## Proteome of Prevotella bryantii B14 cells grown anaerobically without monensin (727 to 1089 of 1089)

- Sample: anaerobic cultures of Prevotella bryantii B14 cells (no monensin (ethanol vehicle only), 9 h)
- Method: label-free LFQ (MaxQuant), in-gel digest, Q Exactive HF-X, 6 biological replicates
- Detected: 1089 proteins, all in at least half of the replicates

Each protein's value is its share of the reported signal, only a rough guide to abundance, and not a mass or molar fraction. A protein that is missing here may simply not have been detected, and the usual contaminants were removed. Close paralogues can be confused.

| rank | gene | protein name | abundance (ppm) | seen in |
| --- | --- | --- | --- | --- |
| 727 | aroQ | 3-dehydroquinate dehydratase | 62 | 5/6 |
| 728 | hprA | Glycerate dehydrogenase | 61 | 6/6 |
| 729 | PBR_2056 | von Willebrand factor type A domain protein | 60 | 5/6 |
| 730 | PBR_0174 | Putative lipoprotein | 60 | 6/6 |
| 731 | PBR_2611 | Uncharacterized protein | 60 | 5/6 |
| 732 | PBR_1109 | PorT | 59 | 6/6 |
| 733 | PBR_1967 | Uncharacterized protein | 59 | 6/6 |
| 734 | PBR_2805 | YitL protein | 59 | 6/6 |
| 735 | murA | UDP-N-acetylglucosamine 1-carboxyvinyltransferase | 59 | 6/6 |
| 736 | PBR_2644 | Cell surface protein | 59 | 6/6 |
| 737 | atpH | ATP synthase subunit delta | 59 | 5/6 |
| 738 | slyD | FKBP-type peptidyl-prolyl cis-trans isomerase SlyD | 59 | 6/6 |
| 739 | rpoD | RNA polymerase sigma-70 factor | 59 | 6/6 |
| 740 | vorB | 2-oxoglutarate oxidoreductase, alpha subunit | 59 | 6/6 |
| 741 | engA | GTPase Der | 58 | 6/6 |
| 742 | A0A1H9G8B0 |  | 58 | 3/6 |
| 743 | ftsA | Cell division protein FtsA | 57 | 6/6 |
| 744 | PBR_1465 | Putative lipoprotein | 57 | 5/6 |
| 745 | PBR_1845 | DNA/RNA non-specific endonuclease | 57 | 6/6 |
| 746 | PBR_2055 | Uncharacterized protein | 57 | 5/6 |
| 747 | PBR_0525 | Membrane fusion efflux protein | 56 | 5/6 |
| 748 | PBR_1011 | phosphoglycolate phosphatase | 56 | 6/6 |
| 749 | rpe | Ribulose-phosphate 3-epimerase | 55 | 6/6 |
| 750 | trmB | tRNA (guanine-N(7)-)-methyltransferase | 55 | 6/6 |
| 751 | PBR_1295 | Putative TonB dependent receptor | 55 | 6/6 |
| 752 | PBR_2680 | Putative lipoprotein | 55 | 6/6 |
| 753 | PBR_2609 | Uncharacterized protein | 55 | 6/6 |
| 754 | PBR_0475 | Peptidase, M23/M37 family | 55 | 6/6 |
| 755 | PBR_1396 | Uncharacterized protein | 54 | 6/6 |
| 756 | fucO | Lactaldehyde reductase | 54 | 6/6 |
| 757 | murG | UDP-N-acetylglucosamine--N-acetylmuramyl-(pentapeptide) pyrophosphoryl-undecaprenol N-acetylglucosamine transferase | 54 | 6/6 |
| 758 | trmD | tRNA (guanine-N(1)-)-methyltransferase | 54 | 5/6 |
| 759 | PBR_1979 | Putative lipoprotein | 53 | 6/6 |
| 760 | PBR_2823 | ABC transporter, ATP-binding protein | 53 | 6/6 |
| 761 | PBR_2223 | Di-tripeptide ABC transporter | 53 | 6/6 |
| 762 | PBR_1756 | Uncharacterized protein | 53 | 6/6 |
| 763 | PBR_2683 | Acetyltransferase | 52 | 6/6 |
| 764 | PBR_0292 | Oxidoreductase, aldo/keto reductase family | 52 | 6/6 |
| 765 | folD | Bifunctional protein FolD | 52 | 6/6 |
| 766 | aroC | Chorismate synthase | 52 | 5/6 |
| 767 | PBR_1600 | SGNH hydrolase-type esterase domain-containing protein | 52 | 5/6 |
| 768 | PBR_0480 | Uncharacterized protein | 51 | 6/6 |
| 769 | PBR_1064 | Putative phosphatase | 51 | 6/6 |
| 770 | murC | UDP-N-acetylmuramate--L-alanine ligase | 51 | 6/6 |
| 771 | PBR_0511 | Uncharacterized protein | 50 | 6/6 |
| 772 | PBR_1228 | Acetyl xylan esterase domain-containing protein | 50 | 6/6 |
| 773 | recA | Protein RecA | 50 | 6/6 |
| 774 | carA | Carbamoyl phosphate synthase small chain | 50 | 6/6 |
| 775 | PBR_2281 | Acetylxylan esterase | 50 | 6/6 |
| 776 | PBR_1321 | Glycosyl hydrolase, family 25 | 49 | 6/6 |
| 777 | atpB | ATP synthase subunit a | 49 | 6/6 |
| 778 | PBR_2579 | Aspartate aminotransferase | 49 | 6/6 |
| 779 | PBR_1257 | DUF2264 domain-containing protein | 49 | 6/6 |
| 780 | PBR_0925 | Thioesterase family protein | 49 | 6/6 |
| 781 | ansA | asparaginase | 49 | 6/6 |
| 782 | PBR_2369 | Putative penicillin-binding protein 2 | 48 | 6/6 |
| 783 | rpoD_1 | RNA polymerase sigma-70 factor | 48 | 6/6 |
| 784 | PBR_2325 | Transcriptional regulator | 48 | 5/6 |
| 785 | rdgB | dITP/XTP pyrophosphatase | 47 | 6/6 |
| 786 | PBR_1980 | MazG family protein | 47 | 6/6 |
| 787 | asnA | Aspartate--ammonia ligase | 47 | 6/6 |
| 788 | PBR_0506 | Putative thiol:disulfide interchange protein DsbD | 46 | 6/6 |
| 789 | soj | SpoOJ regulator protein | 46 | 6/6 |
| 790 | PBR_2385 | Uncharacterized protein | 46 | 6/6 |
| 791 | pflA | Pyruvate formate-lyase-activating enzyme | 45 | 6/6 |
| 792 | PBR_2766 | TonB-dependent receptor domain protein | 44 | 6/6 |
| 793 | argC | N-acetyl-gamma-glutamyl-phosphate reductase | 44 | 6/6 |
| 794 | sufB | FeS assembly protein SufB | 44 | 6/6 |
| 795 | dapF | Diaminopimelate epimerase | 44 | 6/6 |
| 796 | cmk | Cytidylate kinase | 44 | 6/6 |
| 797 | PBR_2394 | Uncharacterized protein | 43 | 5/6 |
| 798 | fmt | Methionyl-tRNA formyltransferase | 43 | 6/6 |
| 799 | A0A1H9FHL3 |  | 43 | 6/6 |
| 800 | PBR_2871 | Cytidine/deoxycytidylate deaminase family protein | 43 | 4/6 |
| 801 | PBR_0537 | DUF6089 domain-containing protein | 42 | 6/6 |
| 802 | PBR_1032 | Putative cytochrome c biogenesis (Thioredoxin) | 42 | 6/6 |
| 803 | rpmD | Large ribosomal subunit protein uL30 | 42 | 6/6 |
| 804 | PBR_2020 | ATP-grasp domain-containing protein | 42 | 6/6 |
| 805 | PBR_0490 | Alpha-L-fucosidase 2 | 42 | 6/6 |
| 806 | PBR_1630 | Uncharacterized protein | 41 | 6/6 |
| 807 | PBR_0340 | TonB-dependent outer membrane receptor | 41 | 6/6 |
| 808 | PBR_1218 | Beta-galactosidase | 41 | 6/6 |
| 809 | PBR_2573 | Cyclic nucleotide-binding domain protein | 41 | 6/6 |
| 810 | PBR_1408 | Putative membrane protein | 41 | 6/6 |
| 811 | xpt | Xanthine phosphoribosyltransferase | 40 | 6/6 |
| 812 | PBR_2876 | Putative lipoprotein | 40 | 6/6 |
| 813 | rho | Transcription termination factor Rho | 40 | 6/6 |
| 814 | glmS | Glutamine--fructose-6-phosphate aminotransferase [isomerizing] | 40 | 5/6 |
| 815 | rpmG | Large ribosomal subunit protein bL33 | 40 | 6/6 |
| 816 | PBR_1380 | TonB-dependent receptor domain protein | 39 | 6/6 |
| 817 | PBR_2482 | UDP-N-acetylglucosamine 2-epimerase | 39 | 6/6 |
| 818 | ppiA | Peptidyl-prolyl cis-trans isomerase | 39 | 6/6 |
| 819 | PBR_2630 | Metallo-beta-lactamase family protein | 39 | 6/6 |
| 820 | argR | Arginine repressor | 39 | 5/6 |
| 821 | PBR_2309 | Putative membrane protein | 39 | 6/6 |
| 822 | PBR_1619 | Immunogenic 75 kDa protein PG4 | 39 | 6/6 |
| 823 | aroB | 3-dehydroquinate synthase | 39 | 6/6 |
| 824 | PBR_1665 | Putative membrane protein | 38 | 5/6 |
| 825 | dapL | LL-diaminopimelate aminotransferase | 38 | 6/6 |
| 826 | mraY | Phospho-N-acetylmuramoyl-pentapeptide-transferase | 38 | 6/6 |
| 827 | PBR_2340 | MIP18 family-like domain-containing protein | 38 | 6/6 |
| 828 | PBR_2383 | Bacterial alpha-L-rhamnosidase N-terminal domain-containing protein | 38 | 6/6 |
| 829 | PBR_1323 | Heat shock protein | 37 | 6/6 |
| 830 | PBR_2480 | Protein QmcA | 37 | 5/6 |
| 831 | sppA | Signal peptide peptidase SppA, 67K type | 37 | 5/6 |
| 832 | PBR_2797 | DUF2490 domain-containing protein | 37 | 6/6 |
| 833 | porG | 2-oxoglutarate oxidoreductase, gamma subunit | 37 | 6/6 |
| 834 | PBR_2552 | Sodium/glucose cotransporter | 37 | 6/6 |
| 835 | PBR_1219 | Sialate O-acetylesterase | 36 | 6/6 |
| 836 | PBR_1278 | ADP-ribose diphosphatase | 36 | 4/6 |
| 837 | PBR_2592 | Putative glutamine transport system permease protein GlnP | 36 | 6/6 |
| 838 | PBR_1987 | DUF4838 domain-containing protein | 36 | 6/6 |
| 839 | PBR_1497 | Uncharacterized protein | 36 | 6/6 |
| 840 | PBR_2473 | DUF4168 domain-containing protein | 36 | 3/6 |
| 841 | PBR_2451 | Radical SAM domain protein | 36 | 6/6 |
| 842 | yajC | Sec translocon accessory complex subunit YajC | 35 | 4/6 |
| 843 | PBR_1068 | Uncharacterized protein | 35 | 6/6 |
| 844 | PBR_2864 | Uncharacterized protein | 35 | 6/6 |
| 845 | PBR_2153 | Thiamine-phosphate pyrophosphorylase | 35 | 5/6 |
| 846 | PBR_1378 | Subtilase family protein | 35 | 6/6 |
| 847 | PBR_2109 | Uncharacterized protein | 35 | 6/6 |
| 848 | obg | GTPase Obg | 34 | 6/6 |
| 849 | PBR_2520 | Putative lipoprotein | 34 | 5/6 |
| 850 | PBR_1973 | Periplasmic heavy metal sensor | 34 | 5/6 |
| 851 | PBR_2576 | Putative long-chain-fatty-acid--CoA ligase | 34 | 6/6 |
| 852 | PBR_1870 | Sporulation initiation inhibitor protein Soj | 34 | 6/6 |
| 853 | nqrB | Na(+)-translocating NADH-quinone reductase subunit B | 33 | 6/6 |
| 854 | PBR_1566 | Cephalosporin-C deacetylase | 33 | 6/6 |
| 855 | PBR_1998 | Phosphoesterase | 33 | 5/6 |
| 856 | PBR_0410 | HTH-type transcriptional regulator SarZ | 33 | 5/6 |
| 857 | tgt | Queuine tRNA-ribosyltransferase | 33 | 6/6 |
| 858 | folP | dihydropteroate synthase | 33 | 5/6 |
| 859 | PBR_0661 | Uncharacterized protein | 32 | 5/6 |
| 860 | PBR_2156 | Putative glycogen synthase | 32 | 6/6 |
| 861 | PBR_2460 | Uncharacterized protein | 32 | 5/6 |
| 862 | tsaD | tRNA N6-adenosine threonylcarbamoyltransferase | 31 | 6/6 |
| 863 | speA | Biosynthetic arginine decarboxylase | 31 | 5/6 |
| 864 | PBR_0622 | Uncharacterized protein | 31 | 6/6 |
| 865 | tilS | tRNA(Ile)-lysidine synthase | 31 | 4/6 |
| 866 | PBR_2877 | Glycosyltransferase, group 2 family | 31 | 6/6 |
| 867 | PBR_2788 | Putative lipoprotein | 30 | 6/6 |
| 868 | PBR_1478 | Alpha-L-fucosidase 2 | 30 | 4/6 |
| 869 | PBR_1612 | Putative cytidylate kinase (Ck) (Cytidine monophosphate kinase) | 30 | 5/6 |
| 870 | PBR_1840 | Glycosyltransferase, group 2 family | 30 | 6/6 |
| 871 | fadD | AMP-binding family protein | 30 | 6/6 |
| 872 | PBR_0494 | Uncharacterized protein | 29 | 6/6 |
| 873 | PBR_0425 | Beta-galactosidase | 29 | 4/6 |
| 874 | PBR_1550 | Histidine kinase | 29 | 5/6 |
| 875 | PBR_0038 | Fructokinase | 29 | 6/6 |
| 876 | rfbD | dTDP-4-dehydrorhamnose reductase | 29 | 5/6 |
| 877 | prtC | Collagenase | 29 | 4/6 |
| 878 | PBR_2541 | Ribonuclease, Rne/Rng family | 28 | 6/6 |
| 879 | rlmN | Probable dual-specificity RNA methyltransferase RlmN | 28 | 4/6 |
| 880 | PBR_1477 | Endo-1,4-beta-xylanase B | 28 | 5/6 |
| 881 | PBR_2191 | Uncharacterized protein | 28 | 5/6 |
| 882 | PBR_1237 | Xylose isomerase domain protein TIM barrel | 28 | 5/6 |
| 883 | PBR_2752 | Uncharacterized protein | 28 | 6/6 |
| 884 | PBR_0046 | Uncharacterized protein | 27 | 5/6 |
| 885 | PBR_1417 | Uncharacterized protein | 27 | 6/6 |
| 886 | manC | mannose-1-phosphate guanylyltransferase | 27 | 5/6 |
| 887 | pbp | Penicillin-binding protein 2 | 27 | 6/6 |
| 888 | PBR_2833 | Translocation and assembly module TamB C-terminal domain-containing protein | 27 | 6/6 |
| 889 | PBR_0553 | Glutamine cyclotransferase-related protein | 26 | 6/6 |
| 890 | PBR_1502 | Uncharacterized protein | 26 | 6/6 |
| 891 | PBR_0736 | Uncharacterized protein | 26 | 5/6 |
| 892 | prmA | Ribosomal protein L11 methyltransferase | 26 | 5/6 |
| 893 | PBR_1660 | Hexuronate transporter | 26 | 5/6 |
| 894 | PBR_2157 | Uncharacterized protein | 26 | 5/6 |
| 895 | PBR_1698 | Phosphatidylserine decarboxylase-like protein | 26 | 5/6 |
| 896 | PBR_1000 | Putative lipoprotein | 26 | 4/6 |
| 897 | A0A1H8YR68 |  | 26 | 6/6 |
| 898 | PBR_2750 | ATPase | 25 | 6/6 |
| 899 | pdxA | 4-hydroxythreonine-4-phosphate dehydrogenase | 25 | 5/6 |
| 900 | ftsE | Cell-division ATP-binding protein | 25 | 4/6 |
| 901 | PBR_2320 | N-acetyltransferase domain-containing protein | 25 | 5/6 |
| 902 | PBR_1743 | 6-carboxy-5,6,7,8-tetrahydropterin synthase | 25 | 3/6 |
| 903 | PBR_1913 | Outer membrane protein beta-barrel domain-containing protein | 25 | 4/6 |
| 904 | PBR_1795 | WG containing repeat-containing protein | 25 | 5/6 |
| 905 | PBR_2262 | Carbohydrate binding family 6 | 25 | 6/6 |
| 906 | PBR_0904 | Outer membrane protein beta-barrel domain-containing protein | 24 | 6/6 |
| 907 | PBR_2408 | Prolyl aminopeptidase | 24 | 6/6 |
| 908 | PBR_0908 | Uncharacterized protein | 24 | 4/6 |
| 909 | PBR_2593 | Glutamine ABC transporter, ATP-binding protein GlnQ | 24 | 4/6 |
| 910 | PBR_0671 | Transcriptional regulator, LuxR family domain protein | 24 | 6/6 |
| 911 | PBR_1358 | Putative transcriptional regulator | 24 | 3/6 |
| 912 | PBR_1016 | Xylulokinase | 24 | 5/6 |
| 913 | PBR_1373 | Putative acetylxylan esterase | 24 | 5/6 |
| 914 | PBR_1435 | 2-C-methyl-D-erythritol 4-phosphate cytidylyltransferase | 23 | 5/6 |
| 915 | PBR_1879 | Uncharacterized protein | 23 | 6/6 |
| 916 | PBR_0884 | Uncharacterized protein | 23 | 4/6 |
| 917 | PBR_0523 | Periplasmic component of efflux system | 23 | 6/6 |
| 918 | PBR_2736 | Putative lipoprotein | 23 | 6/6 |
| 919 | ftsY | Signal recognition particle receptor FtsY | 23 | 5/6 |
| 920 | PBR_2669 | Co-chaperone DjlA N-terminal domain-containing protein | 23 | 4/6 |
| 921 | A0A1H9ISF6 |  | 22 | 6/6 |
| 922 | hflX | GTPase HflX | 22 | 6/6 |
| 923 | PBR_2364 | Hemolysin | 22 | 5/6 |
| 924 | PBR_0448 | Outer membrane protein beta-barrel domain-containing protein | 22 | 4/6 |
| 925 | farA | Immunoreactive 36 kDa antigen PG14 | 22 | 5/6 |
| 926 | PBR_1192 | Putative restriction enzyme related protein | 22 | 3/6 |
| 927 | A0A1H9EXT0 |  | 22 | 4/6 |
| 928 | lepA | Elongation factor 4 | 21 | 6/6 |
| 929 | maf | dTTP/UTP pyrophosphatase | 21 | 5/6 |
| 930 | gidA | tRNA uridine 5-carboxymethylaminomethyl modification enzyme MnmG | 21 | 5/6 |
| 931 | udk | Uridine kinase | 21 | 5/6 |
| 932 | sufE | Fe-S metabolism associated domain subfamily | 21 | 4/6 |
| 933 | PBR_2115 | Putative lipoprotein | 21 | 5/6 |
| 934 | PBR_1625 | MotA/TolQ/ExbB proton channel family protein | 21 | 5/6 |
| 935 | PBR_1260 | DNA 3'-5' helicase | 21 | 3/6 |
| 936 | PBR_1969 | Polysaccharide export protein, BexD/CtrA/VexA family | 21 | 5/6 |
| 937 | PBR_0201 | Putative chorismate binding enzyme | 21 | 6/6 |
| 938 | idsA | Polyprenyl synthetase | 20 | 6/6 |
| 939 | PBR_2744 | Uncharacterized protein | 20 | 6/6 |
| 940 | thiL | Thiamine-monophosphate kinase | 20 | 6/6 |
| 941 | PBR_0077 | Putative immunoreactive 84kD antigen PG93 | 20 | 6/6 |
| 942 | PBR_1930 | RelA/SpoT family protein | 20 | 3/6 |
| 943 | PBR_1220 | Glycosyl hydrolase, family 2 | 20 | 5/6 |
| 944 | ugd | UDP-glucose 6-dehydrogenase | 19 | 3/6 |
| 945 | gidB | Ribosomal RNA small subunit methyltransferase G | 19 | 4/6 |
| 946 | PBR_2185 | Cupin domain protein | 19 | 6/6 |
| 947 | PBR_2825 | ABC transporter, ATP-binding protein | 19 | 5/6 |
| 948 | serB | Phosphoserine phosphatase | 19 | 6/6 |
| 949 | PBR_1233 | Putative xylanase | 19 | 6/6 |
| 950 | rimO | Ribosomal protein uS12 methylthiotransferase RimO | 19 | 5/6 |
| 951 | PBR_0584 | Putative lipoprotein | 19 | 6/6 |
| 952 | PBR_1695 | tRNA threonylcarbamoyladenosine biosynthesis protein TsaE | 19 | 6/6 |
| 953 | PBR_0730 | Uncharacterized protein | 19 | 5/6 |
| 954 | A0A1H9HY13 |  | 19 | 5/6 |
| 955 | rimM | Ribosome maturation factor RimM | 19 | 4/6 |
| 956 | queC | 7-cyano-7-deazaguanine synthase | 18 | 6/6 |
| 957 | PBR_0359 | Cellobiose 2-epimerase | 18 | 6/6 |
| 958 | PBR_1451 | Peptidase, M22 family | 18 | 5/6 |
| 959 | PBR_0497 | Uncharacterized protein | 18 | 5/6 |
| 960 | PBR_1532 | Uroporphyrinogen decarboxylase | 18 | 6/6 |
| 961 | PBR_2141 | tRNA/rRNA methyltransferase | 18 | 6/6 |
| 962 | PBR_2121 | Putative lipoprotein | 18 | 3/6 |
| 963 | PBR_0342 | Putative lipoprotein | 18 | 6/6 |
| 964 | PBR_1226 | Uncharacterized protein | 17 | 6/6 |
| 965 | ispG | 4-hydroxy-3-methylbut-2-en-1-yl diphosphate synthase (flavodoxin) | 17 | 6/6 |
| 966 | PBR_2598 | DUF4835 domain-containing protein | 17 | 5/6 |
| 967 | argH | Argininosuccinate lyase | 17 | 4/6 |
| 968 | PBR_2164 | NADH-dependent butanol dehydrogenase A | 17 | 3/6 |
| 969 | PBR_1309 | Carbohydrate binding family 6 | 17 | 5/6 |
| 970 | PBR_2321 | argininosuccinate synthase | 17 | 4/6 |
| 971 | argB | Acetylglutamate kinase | 17 | 4/6 |
| 972 | PBR_0746 | DnaJ domain protein | 16 | 4/6 |
| 973 | PBR_1409 | TonB-dependent receptor | 16 | 6/6 |
| 974 | PBR_0139 | Electron transport complex protein RnfG | 16 | 4/6 |
| 975 | msrA | Peptide methionine sulfoxide reductase MsrA | 16 | 4/6 |
| 976 | asnB | asparagine synthase (glutamine-hydrolyzing) | 16 | 5/6 |
| 977 | PBR_1263 | Putative rubredoxin | 16 | 6/6 |
| 978 | murI | Glutamate racemase | 15 | 5/6 |
| 979 | rnfC | Ion-translocating oxidoreductase complex subunit C | 15 | 5/6 |
| 980 | PBR_0100 | Putative thiol:disulfide interchange protein | 15 | 6/6 |
| 981 | PBR_1291 | Pyridoxamine 5'-phosphate oxidase family protein | 15 | 3/6 |
| 982 | PBR_2643 | Nitroreductase family protein | 15 | 5/6 |
| 983 | PBR_0326 | Arabinogalactan endo-beta-1,4-galactanase | 15 | 5/6 |
| 984 | PBR_2606 | Transglycosylase | 15 | 4/6 |
| 985 | rimP | Ribosome maturation factor RimP | 15 | 3/6 |
| 986 | PBR_2447 | Na/Pi-cotransporter II-like protein | 15 | 3/6 |
| 987 | PBR_2006 | Uncharacterized protein | 15 | 6/6 |
| 988 | PBR_1638 | DUF4954 domain-containing protein | 15 | 4/6 |
| 989 | PBR_1379 | DUF6850 domain-containing protein | 14 | 5/6 |
| 990 | hisI | Histidine biosynthesis bifunctional protein HisIE | 14 | 4/6 |
| 991 | ponA_1 | Penicillin-binding protein 1 | 14 | 3/6 |
| 992 | PBR_2273 | RagB/SusD domain protein | 14 | 6/6 |
| 993 | PBR_0036 | Cytokinin riboside 5'-monophosphate phosphoribohydrolase | 14 | 4/6 |
| 994 | dbpA | ATP-dependent RNA helicase | 14 | 3/6 |
| 995 | PBR_1411 | NadR/Ttd14 AAA domain-containing protein | 14 | 4/6 |
| 996 | rnc | Ribonuclease 3 | 14 | 4/6 |
| 997 | PBR_0287 | Beta-galactosidase | 14 | 3/6 |
| 998 | PBR_1459 | Glycoside hydrolase, family 43 | 13 | 5/6 |
| 999 | PBR_0729 | CHU large protein candidate pectate lyase, polysaccharide lyase family 1 protein | 13 | 4/6 |
| 1000 | PBR_2455 | Putative glycosyltransferase | 13 | 4/6 |
| 1001 | PBR_1877 | Pectinesterase family | 13 | 5/6 |
| 1002 | PBR_1420 | Transketolase | 13 | 4/6 |
| 1003 | prfB | Peptide chain release factor 2 | 13 | 3/6 |
| 1004 | PBR_0384 | OmpA family protein | 13 | 5/6 |
| 1005 | ksgA | Ribosomal RNA small subunit methyltransferase A | 13 | 4/6 |
| 1006 | PBR_0581 | TonB-dependent receptor, plug | 13 | 5/6 |
| 1007 | PBR_2088 | DAGKc domain-containing protein | 12 | 4/6 |
| 1008 | PBR_1313 | Putative capsular synthesis regulator component B | 12 | 3/6 |
| 1009 | PBR_0037 | ATP-dependent RNA helicase, DEAD/DEAH box family | 12 | 4/6 |
| 1010 | PBR_1377 | Uncharacterized protein | 12 | 4/6 |
| 1011 | PBR_2726 | Carbonate dehydratase | 12 | 4/6 |
| 1012 | PBR_2275 | 5'-Nucleotidase domain protein | 11 | 6/6 |
| 1013 | PBR_2489 | prephenate dehydratase | 11 | 4/6 |
| 1014 | PBR_1961 | Uncharacterized protein | 11 | 3/6 |
| 1015 | PBR_0554 | DUF4294 domain-containing protein | 11 | 4/6 |
| 1016 | gldL | GldL family protein | 11 | 4/6 |
| 1017 | PBR_1827 | TonB-dependent receptor domain protein | 11 | 3/6 |
| 1018 | ybeY | Endoribonuclease YbeY | 11 | 4/6 |
| 1019 | PBR_1682 | Nucleotide modification associated domain-containing protein | 11 | 3/6 |
| 1020 | PBR_0845 | Cycloisomaltooligosaccharide glucanotransferase | 11 | 5/6 |
| 1021 | PBR_2232 | NADH dehydrogenase subunit 5 | 11 | 3/6 |
| 1022 | PBR_2851 | serine O-acetyltransferase | 11 | 3/6 |
| 1023 | PBR_0315 | Galacturan 1,4-alpha-galacturonidase | 10 | 3/6 |
| 1024 | era | GTPase Era | 10 | 6/6 |
| 1025 | PBR_1221 | beta-galactosidase | 10 | 3/6 |
| 1026 | PBR_2186 | ABC transporter permease | 10 | 4/6 |
| 1027 | PBR_0693 | Uncharacterized protein | 10 | 3/6 |
| 1028 | PBR_1229 | alpha-L-rhamnosidase | 10 | 5/6 |
| 1029 | PBR_2333 | Pasta domain protein | 9.8 | 5/6 |
| 1030 | PBR_0461 | Initiator RepB family protein | 9.8 | 4/6 |
| 1031 | rnr | Ribonuclease R | 9.7 | 6/6 |
| 1032 | feoB | Ferrous iron transport protein B | 9.6 | 4/6 |
| 1033 | A0A1H9KT98 |  | 9.4 | 4/6 |
| 1034 | hcp | Hydroxylamine reductase | 9.4 | 5/6 |
| 1035 | PBR_0910 | Putative lipoprotein | 9.4 | 6/6 |
| 1036 | PBR_1297 | Iron uptake regulatory protein | 9.4 | 4/6 |
| 1037 | PBR_1269 | NADP oxidoreductase coenzyme f420-dependent superfamily | 9.4 | 4/6 |
| 1038 | PBR_2764 | Tetratricopeptide repeat domain protein | 9.3 | 5/6 |
| 1039 | trkA | Trk system potassium uptake protein TrkA | 9.2 | 4/6 |
| 1040 | xth | Exodeoxyribonuclease III | 9.1 | 5/6 |
| 1041 | nrdD | Anaerobic ribonucleoside-triphosphate reductase | 9.1 | 5/6 |
| 1042 | dxr | 1-deoxy-D-xylulose 5-phosphate reductoisomerase | 9 | 5/6 |
| 1043 | PBR_2071 | Putative adenylate cyclase | 9 | 3/6 |
| 1044 | PBR_0758 | SpoU rRNA methylase family protein | 8.9 | 3/6 |
| 1045 | PBR_1983 | Uncharacterized protein | 8.8 | 3/6 |
| 1046 | PBR_0086 | GH3 auxin-responsive promoter superfamily | 8.7 | 4/6 |
| 1047 | A0A1H9GX25 |  | 8.7 | 6/6 |
| 1048 | PBR_1614 | Uncharacterized protein | 8.6 | 3/6 |
| 1049 | A0A1H8YRT8 |  | 8.6 | 3/6 |
| 1050 | hisD | Histidinol dehydrogenase | 8.3 | 4/6 |
| 1051 | A0A1H9DC81 |  | 8.2 | 4/6 |
| 1052 | mraW | Ribosomal RNA small subunit methyltransferase H | 8.2 | 3/6 |
| 1053 | PBR_1265 | SUI1 family translation initiation factor | 8.2 | 3/6 |
| 1054 | PBR_2022 | Uncharacterized protein | 8.1 | 3/6 |
| 1055 | A0A1H9AB73 |  | 8 | 3/6 |
| 1056 | PBR_0907 | Uncharacterized protein | 7.9 | 3/6 |
| 1057 | metA | Homoserine O-acetyltransferase | 7.8 | 3/6 |
| 1058 | PBR_0491 | UPF0597 protein PBR_0491 | 7.6 | 3/6 |
| 1059 | PBR_2444 | Uncharacterized protein | 7.5 | 3/6 |
| 1060 | PBR_0847 | RagB/SusD domain protein | 7.5 | 4/6 |
| 1061 | PBR_1854 | Putative phosphoglycerate mutase family protein | 7.3 | 4/6 |
| 1062 | PBR_0846 | SusE outer membrane protein domain-containing protein | 7.1 | 4/6 |
| 1063 | PBR_0600 | Transcriptional regulator, Crp/Fnr family | 7 | 5/6 |
| 1064 | PBR_0334 | Putative membrane protein | 6.9 | 3/6 |
| 1065 | PBR_2830 | Transcriptional regulator, TetR family | 6.8 | 3/6 |
| 1066 | PBR_0912 | Amidophosphoribosyltransferase | 6.8 | 3/6 |
| 1067 | PBR_2646 | Protein UmuD | 6.7 | 3/6 |
| 1068 | PBR_2492 | Prephenate dehydrogenase | 6.7 | 3/6 |
| 1069 | PBR_2188 | ABC transporter, ATP-binding protein | 6.7 | 3/6 |
| 1070 | bcp | thioredoxin-dependent peroxiredoxin | 6.5 | 3/6 |
| 1071 | PBR_0658 | Uncharacterized protein | 6.3 | 3/6 |
| 1072 | miaB | tRNA-2-methylthio-N(6)-dimethylallyladenosine synthase | 6.2 | 3/6 |
| 1073 | A0A1H9HB00 |  | 6.1 | 3/6 |
| 1074 | xseB | Exodeoxyribonuclease VII small subunit | 5.7 | 3/6 |
| 1075 | PBR_1720 | Uncharacterized protein | 5.4 | 4/6 |
| 1076 | PBR_1049 | Putative lipoprotein | 5.3 | 3/6 |
| 1077 | proA | Gamma-glutamyl phosphate reductase | 5.3 | 3/6 |
| 1078 | PBR_1488 | Uncharacterized protein | 5.3 | 4/6 |
| 1079 | PBR_2791 | Putative lipoprotein | 5 | 3/6 |
| 1080 | PBR_0603 | Glycosyl hydrolase, family 57 | 5 | 4/6 |
| 1081 | rpoD_2 | RNA polymerase sigma-70 factor | 4.9 | 3/6 |
| 1082 | gpsA | Glycerol-3-phosphate dehydrogenase | 4.9 | 3/6 |
| 1083 | PBR_0602 | Glycosyltransferase, group 1 family | 4.8 | 4/6 |
| 1084 | folB | 7,8-dihydroneopterin aldolase | 4.5 | 3/6 |
| 1085 | PBR_1500 | Uncharacterized protein | 4.4 | 3/6 |
| 1086 | PBR_1819 | Hdig domain protein | 4.3 | 3/6 |
| 1087 | PBR_1473 | All-trans-retinol 13,14-reductase | 4.3 | 3/6 |
| 1088 | PBR_1078 | PSP1 domain protein | 4.2 | 4/6 |
| 1089 | PBR_0031 | Putative outer membrane receptor for transport of vitamin B | 2 | 4/6 |